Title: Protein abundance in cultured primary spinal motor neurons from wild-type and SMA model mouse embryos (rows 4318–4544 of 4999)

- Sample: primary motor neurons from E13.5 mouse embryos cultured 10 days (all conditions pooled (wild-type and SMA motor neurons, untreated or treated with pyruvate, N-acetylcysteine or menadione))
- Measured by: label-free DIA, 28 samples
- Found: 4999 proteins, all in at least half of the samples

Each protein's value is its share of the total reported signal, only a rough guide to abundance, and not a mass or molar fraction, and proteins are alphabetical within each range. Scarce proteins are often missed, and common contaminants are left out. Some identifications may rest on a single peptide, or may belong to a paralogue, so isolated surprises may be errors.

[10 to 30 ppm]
ATP-binding cassette sub-family B member 10, mitochondrial (Abcb10) [Q9JI39]; Adenylate cyclase type 3 (Adcy3) [Q8VHH7]; ATPase family gene 2 protein homolog A (Afg2a) [Q3UMC0]; RAC-beta serine/threonine-protein kinase (Akt2) [Q60823]; tRNA (carboxymethyluridine(34)-5-O)-methyltransferase ALKBH8 (Alkbh8) [Q80Y20]; N-acetylglucosamine-6-phosphate deacetylase (Amdhd2) [Q8JZV7]; Ankyrin repeat domain-containing protein 13A (Ankrd13a) [Q80UP5]; AT-rich interactive domain-containing protein 1B (Arid1b) [E9Q4N7]; E3 ubiquitin-protein ligase ARIH1 (Arih1) [Q9Z1K5]; Activating signal cointegrator 1 complex subunit 3 (Ascc3) [E9PZJ8]; Autophagy-related protein 2 homolog B (Atg2b) [Q80XK6]; BAG family molecular chaperone regulator 4 (Bag4) [Q8CI61]; Branched-chain alpha-ketoacid dehydrogenase kinase (Bckdk) [O55028]; Protein BEX2 (Bex2) [Q9WTZ8]; Bridge-like lipid transfer protein family member 3B (Bltp3b) [A2RSJ4]; BTB/POZ domain-containing protein 8 (Btbd8) [D3YUB6]; Phospholipid transfer protein C2CD2L (C2cd2l) [Q80X80]; Voltage-dependent N-type calcium channel subunit alpha-1B (Cacna1b) [O55017]; Voltage-dependent calcium channel gamma-2 subunit (Cacng2) [O88602].
Cytosolic arginine sensor for mTORC1 subunit 2 (Castor2) [Q8CAB8]; Cerebellin-2 (Cbln2) [Q8BGU2]; Protein Daple (Ccdc88c) [Q6VGS5]; Vacuolar fusion protein CCZ1 homolog (Ccz1) [Q8C1Y8]; Hsp90 co-chaperone Cdc37-like 1 (Cdc37l1) [Q9CZP7]; Cdc42 effector protein 1 (Cdc42ep1) [Q91W92]; Cyclin-dependent kinase 2-associated protein 1 (Cdk2ap1) [O35207]; Cerebellar degeneration-related protein 2-like (Cdr2l) [A2A6T1]; CGG triplet repeat-binding protein 1 (Cggbp1) [Q8BHG9]; Cingulin (Cgn) [P59242]; C-type lectin domain family 2 member L (Clec2l) [P0C7M9]; CCR4-NOT transcription complex subunit 10 (Cnot10) [Q8BH15]; CCR4-NOT transcription complex subunit 9 (Cnot9) [Q9JKY0]; Contactin-5 (Cntn5) [P68500]; Contactin-associated protein like 5-1 (Cntnap5a) [Q0V8T9]; Cytochrome c oxidase assembly protein COX19 (Cox19) [Q8K0C8]; Cytochrome c oxidase assembly protein COX20, mitochondrial (Cox20) [Q9D7J4]; Cytoplasmic polyadenylation element-binding protein 3 (Cpeb3) [Q7TN99]; Serine/threonine-protein phosphatase CPPED1 (Cpped1) [Q8BFS6].
Histone lysine acetyltransferase CREBBP (Crebbp) [P45481]; Chondroitin sulfate proteoglycan 4 (Cspg4) [Q8VHY0]; Protein CUSTOS (Custos) [Q3UY34]; DDB1- and CUL4-associated factor 8 (Dcaf8) [Q8N7N5]; ATP-dependent RNA helicase DHX29 (Dhx29) [Q6PGC1]; Protein diaphanous homolog 1 (Diaph1) [O08808]; Protein dispatched homolog 2 (Disp2) [Q8CIP5]; Dynein axonemal light chain 1 (Dnal1) [Q05A62]; DNA (cytosine-5)-methyltransferase 1 (Dnmt1) [P13864]; Dedicator of cytokinesis protein 11 (Dock11) [A2AF47]; tRNA-dihydrouridine(20) synthase [NAD(P)+]-like (Dus2) [Q9D7B1]; Evolutionarily conserved signaling intermediate in Toll pathway, mitochondrial (Ecsit) [Q9QZH6]; EH domain-binding protein 1 (Ehbp1) [Q69ZW3]; Ectonucleoside triphosphate diphosphohydrolase 5 (Entpd5) [Q9WUZ9]; Ephrin type-A receptor 2 (Epha2) [Q03145]; Ephrin type-A receptor 4 (Epha4) [Q03137]; Ecotropic viral integration site 5 protein (Evi5) [P97366]; Protein FAM110B (Fam110b) [Q8C739]; Protein FAM234B (Fam234b) [Q8BYI8].
Tumor necrosis factor receptor superfamily member 6 (Fas) [P25446]; FHF complex subunit HOOK interacting protein 2A (Fhip2a) [Q8CDM8]; Four and a half LIM domains protein 2 (Fhl2) [O70433]; FAD synthase (Flad1) [Q8R123]; Formin-binding protein 4 (Fnbp4) [Q6ZQ03]; FERM domain-containing protein 5 (Frmd5) [Q6P5H6]; FERM domain-containing protein 8 (Frmd8) [Q3UFK8]; Follistatin-related protein 1 (Fstl1) [Q62356]; FUN14 domain-containing protein 1 (Fundc1) [Q9DB70]; Transcriptional repressor p66 alpha (Gatad2a) [Q8CHY6]; GDP-D-glucose phosphorylase 1 (Gdpgp1) [Q3TLS3]; Glycine receptor subunit alpha-1 (Glra1) [Q64018]; Golgi integral membrane protein 4 (Golim4) [Q8BXA1]; Glutamate receptor ionotropic, NMDA 2B (Grin2b) [Q01097]; Glutamate-rich WD repeat-containing protein 1 (Grwd1) [Q810D6]; Gasdermin-E (Gsdme) [Q9Z2D3]; Histone H2B type 1-M (H2bc14/H2bc9/H2bc18/…) [P10854]; Histone H3.2 (H3c2) [P84228]; Histone deacetylase 4 (Hdac4) [Q6NZM9].
Hepatoma-derived growth factor-related protein 2 (Hdgfl2) [Q3UMU9]; HEAT repeat-containing protein 5B (Heatr5b) [Q8C547]; Heme-binding protein 2 (Hebp2) [Q9WU63]; Protein HEXIM1 (Hexim1) [Q8R409]; Porphobilinogen deaminase (Hmbs) [P22907]; High mobility group protein 20A (Hmg20a) [Q9DC33]; 3-hydroxy-3-methylglutaryl-coenzyme A reductase (Hmgcr) [Q01237]; Homer protein homolog 2 (Homer2) [Q9QWW1]; Immunoglobulin-binding protein 1 (Igbp1) [Q61249]; NF-kappa-B essential modulator (Ikbkg) [O88522]; Phosphatidylinositide phosphatase SAC2 (Inpp5f) [Q8CDA1]; Inter-alpha-trypsin inhibitor heavy chain H5 (Itih5) [Q8BJD1]; Transcription factor JunD (Jund) [P15066]; E3 ubiquitin-protein ligase KCMF1 (Kcmf1) [Q80UY2]; BTB/POZ domain-containing protein KCTD16 (Kctd16) [Q5DTY9]; Lysine-specific histone demethylase 1A (Kdm1a) [Q6ZQ88]; Importin subunit alpha-1 (Kpna2) [P52293]; Laminin subunit beta-1 (Lamb1) [P02469]; Inner nuclear membrane protein Man1 (Lemd3) [Q9WU40].
Lon protease homolog 2, peroxisomal (Lonp2) [Q9DBN5]; Lysophosphatidylcholine acyltransferase 1 (Lpcat1) [Q3TFD2]; Phosphatidate phosphatase LPIN2 (Lpin2) [Q99PI5]; Leucine-rich repeat and fibronectin type-III domain-containing protein 5 (Lrfn5) [Q8BXA0]; E3 ubiquitin-protein ligase listerin (Ltn1) [Q6A009]; LYR motif-containing protein 9 (Lyrm9) [Q3UN90]; Macoilin (Maco1) [Q7TQE6]; Alpha-mannosidase 2x (Man2a2) [Q8BRK9]; Beta-mannosidase (Manba) [Q8K2I4]; Mitogen-activated protein kinase kinase kinase kinase 3 (Map4k3) [Q99JP0]; Mitogen-activated protein kinase 14 (Mapk14) [P47811]; Microtubule-associated serine/threonine-protein kinase 1 (Mast1) [Q9R1L5]; Methylmalonyl-CoA epimerase, mitochondrial (Mcee) [Q9D1I5]; Guanine nucleotide exchange factor DBS (Mcf2l) [Q64096]; Mini-chromosome maintenance complex-binding protein (Mcmbp) [Q8R3C0]; MAM domain-containing glycosylphosphatidylinositol anchor protein 2 (Mdga2) [P60755]; MTOR-associated protein MEAK7 (Meak7) [Q8K0P3]; eEF1A lysine and N-terminal methyltransferase (Mettl13) [Q91YR5]; E3 ubiquitin-protein ligase MGRN1 (Mgrn1) [Q9D074].
Melanoma inhibitory activity protein 2 (Mia2) [Q91ZV0]; Ubiquitin carboxyl-terminal hydrolase MINDY-2 (Mindy2) [Q6PDI6]; Mitochondrial inner membrane protein Mpv17 (Mpv17) [P19258]; Large ribosomal subunit protein mL63 (Mrpl57) [Q9CQF8]; Small ribosomal subunit protein uS11m (Mrps11) [Q9DCA2]; Microtubule cross-linking factor 2 (Mtcl2) [E1U8D0]; Bifunctional methylenetetrahydrofolate dehydrogenase/cyclohydrolase 2, mitochondrial (Mthfd2l) [D3YZG8]; Myotubularin-related protein 10 (Mtmr10) [Q7TPM9]; Phosphatidylinositol-3,5-bisphosphate 3-phosphatase MTMR6 (Mtmr6) [Q8VE11]; Nuclear cap-binding protein subunit 2 (Ncbp2) [Q9CQ49]; Neurofilament heavy polypeptide (Nefh) [P19246]; NHL repeat-containing protein 2 (Nhlrc2) [Q8BZW8]; MKI67 FHA domain-interacting nucleolar phosphoprotein (Nifk) [Q91VE6]; 60S ribosome subunit biogenesis protein NIP7 homolog (Nip7) [Q9CXK8]; Nitric oxide synthase-interacting protein (Nosip) [Q9D6T0]; COUP transcription factor 1 (Nr2f1) [Q60632]; Neuropilin-2 (Nrp2) [O35375]; Histone-lysine N-methyltransferase NSD2 (Nsd2) [Q8BVE8]; Nuclear mitotic apparatus protein 1 (Numa1) [E9Q7G0].
Oligophrenin-1 (Ophn1) [Q99J31]; Protein OSCP1 (Oscp1) [Q8BHW2]; RNA polymerase II-associated factor 1 homolog (Paf1) [Q8K2T8]; Poly(A) polymerase alpha (Papola) [Q61183]; Protocadherin beta-8 (Pcdhb8) [Q91XZ2]; Myomegalin (Pde4dip) [Q80YT7]; Sister chromatid cohesion protein PDS5 homolog A (Pds5a) [Q6A026]; PITH domain-containing protein 1 (Pithd1) [Q8BWR2]; Membrane-associated phosphatidylinositol transfer protein 2 (Pitpnm2) [Q6ZPQ6]; 1-phosphatidylinositol 4,5-bisphosphate phosphodiesterase delta-4 (Plcd4) [Q8K3R3]; Inactive phospholipase C-like protein 1 (Plcl1) [Q3USB7]; Pleckstrin (Plek) [Q9JHK5]; Pleckstrin homology domain-containing family A member 2 (Plekha2) [Q9ERS5]; Procollagen-lysine,2-oxoglutarate 5-dioxygenase 1 (Plod1) [Q9R0E2]; Plexin-C1 (Plxnc1) [Q9QZC2]; Patatin-like phospholipase domain-containing protein 6 (Pnpla6) [Q3TRM4]; Pogo transposable element with ZNF domain (Pogz) [Q8BZH4]; DNA-directed RNA polymerase II subunit RPB1 (Polr2a) [P08775]; Phostensin (Ppp1r18) [Q8BQ30].
Peptidylprolyl isomerase domain and WD repeat-containing protein 1 (Ppwd1) [Q8CEC6]; Protein arginine N-methyltransferase 7 (Prmt7) [Q922X9]; PH and SEC7 domain-containing protein 1 (Psd) [Q5DTT2]; Tyrosine-protein phosphatase non-receptor type 12 (Ptpn12) [P35831]; Receptor-type tyrosine-protein phosphatase eta (Ptprj) [Q64455]; Paxillin (Pxn) [Q8VI36]; Ran-binding protein 10 (Ranbp10) [Q6VN19]; Rap guanine nucleotide exchange factor 2 (Rapgef2) [Q8CHG7]; RNA-binding protein 15 (Rbm15) [Q0VBL3]; RELT-like protein 2 (Rell2) [Q8BRJ3]; E3 ubiquitin-protein ligase RNF25 (Rnf25) [Q9QZR0]; E3 ubiquitin-protein ligase BRE1B (Rnf40) [Q3U319]; Roundabout homolog 1 (Robo1) [O89026]; Ribulose-phosphate 3-epimerase (Rpe) [Q8VEE0]; RRP12-like protein (Rrp12) [Q6P5B0]; Protein S100-A13 (S100a13) [P97352]; Protein SAAL1 (Saal1) [Q9D2C2]; Sterile alpha motif domain-containing protein 14 (Samd14) [Q8K070]; Sarcosine dehydrogenase, mitochondrial (Sardh) [Q99LB7].
Secernin-3 (Scrn3) [Q3TMH2]; Selenoprotein M (Selenom) [Q8VHC3]; Small G protein signaling modulator 1 (Sgsm1) [Q8BPQ7]; SH3 domain-binding protein 5-like (Sh3bp5l) [Q99LH9]; SH3 and multiple ankyrin repeat domains protein 1 (Shank1) [D3YZU1]; Protein Shroom3 (Shroom3) [Q9QXN0]; Sialate O-acetylesterase (Siae) [P70665]; Mitochondrial glutathione transporter SLC25A40 (Slc25a40) [Q8BGP6]; Solute carrier family 41 member 3 (Slc41a3) [Q921R8]; Sodium/hydrogen exchanger 7 (Slc9a7) [Q8BLV3]; Slit homolog 2 protein (Slit2) [Q9R1B9]; SLIT and NTRK-like protein 1 (Slitrk1) [Q810C1]; STE20-like serine/threonine-protein kinase (Slk) [O54988]; Sorbitol dehydrogenase (Sord) [Q64442]; Protein spire homolog 1 (Spire1) [Q52KF3]; Splicing regulatory glutamine/lysine-rich protein 1 (Srek1) [Q8BZX4]; Calcium-responsive transactivator (Ss18l1) [Q8BW22]; Suppressor of tumorigenicity 7 protein (St7) [Q99M96]; Alpha-N-acetylneuraminate alpha-2,8-sialyltransferase ST8SIA3 (St8sia3) [Q64689].
Signal transducer and activator of transcription 5B (Stat5b) [P42232]; Syntaxin-binding protein 3 (Stxbp3) [Q60770]; Transforming acidic coiled-coil-containing protein 2 (Tacc2) [Q9JJG0]; TBC1 domain family member 9B (Tbc1d9b) [Q5SVR0]; Treacle protein (Tcof1) [O08784]; Tyrosyl-DNA phosphodiesterase 1 (Tdp1) [Q8BJ37]; Tudor domain-containing protein 7 (Tdrd7) [Q8K1H1]; Tectonin beta-propeller repeat-containing protein 1 (Tecpr1) [Q80VP0]; Testis-expressed protein 2 (Tex2) [Q6ZPJ0]; Thymosin beta-4 (Tmsb4x) [P20065]; Torsin-1B (Tor1b) [Q9ER41]; E3 ubiquitin-protein ligase TRIM33 (Trim33) [Q99PP7]; E3 ubiquitin-protein ligase Trim36 (Trim36) [Q80WG7]; tRNA methyltransferase 10 homolog C (Trmt10c) [Q3UFY8]; Tetratricopeptide repeat protein 27 (Ttc27) [Q8CD92]; Gamma-tubulin complex component 2 (Tubgcp2) [Q921G8]; Gamma-tubulin complex component 3 (Tubgcp3) [P58854]; Alpha-taxilin (Txlna) [Q6PAM1]; E3 ubiquitin-protein ligase UBR3 (Ubr3) [Q5U430].
Uridine-cytidine kinase 1 (Uck1) [P52623]; Ubiquitin-conjugating enzyme E2 variant 3 (Uevld) [Q3U1V6]; Serine/threonine-protein kinase ULK1 (Ulk1) [O70405]; Protein unc-119 homolog A (Unc119) [Q9Z2R6]; Ubiquitin-related modifier 1 (Urm1) [Q9D2P4]; Ubiquitin carboxyl-terminal hydrolase 24 (Usp24) [B1AY13]; Valine--tRNA ligase, mitochondrial (Vars2) [Q3U2A8]; Vacuolar protein sorting-associated protein 26C (Vps26c) [O35075]; VPS35 endosomal protein-sorting factor-like (Vps35l) [Q8BWQ6]; Vacuolar protein sorting-associated protein 37A (Vps37a) [Q8CHS8]; pre-mRNA 3' end processing protein WDR33 (Wdr33) [Q8K4P0]; Pre-mRNA-splicing regulator WTAP (Wtap) [Q9ER69]; DNA repair protein XRCC4 (Xrcc4) [Q924T3]; X-ray repair cross-complementing protein 5 (Xrcc5) [P27641]; Transcriptional repressor protein YY1 (Yy1) [Q00899]; Zinc finger CCCH domain-containing protein 14 (Zc3h14) [Q8BJ05]; Protein zer-1 homolog (Zer1) [Q80ZJ6]; Zinc finger MYM-type protein 3 (Zmym3) [Q9JLM4].